== Rattus norvegicus Q6MG12, Uncharacterized protein C6orf136 homolog ==

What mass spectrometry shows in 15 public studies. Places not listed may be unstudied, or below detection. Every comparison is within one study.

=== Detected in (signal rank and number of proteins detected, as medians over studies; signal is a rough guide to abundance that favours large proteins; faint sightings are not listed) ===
  spinal cord	#1500 of 6700 (2 studies, 600 to 2400)
  heart	#1500 of 4400 (5 studies, 1200 to 3000)
  kidney tubules	#1900 of 5900 (1 study)
  heart left ventricle	#1600 of 3600 (2 studies, 1200 to 2100)
  frontal cortex	#2200 of 4800 (1 study)
  glomerulus	#2900 of 6200 (1 study)
  brain	#2200 of 3500 (3 studies, 1700 to 2300)
  lateral septum	#2600 of 3800 (1 study)
  kidney	#4300 of 7600 (2 studies, 3600 to 5000)

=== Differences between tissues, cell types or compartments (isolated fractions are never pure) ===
  Rattus norvegicus | tubules vs glomeruli, after ex vivo perifusion | 2.3-fold higher (n=3)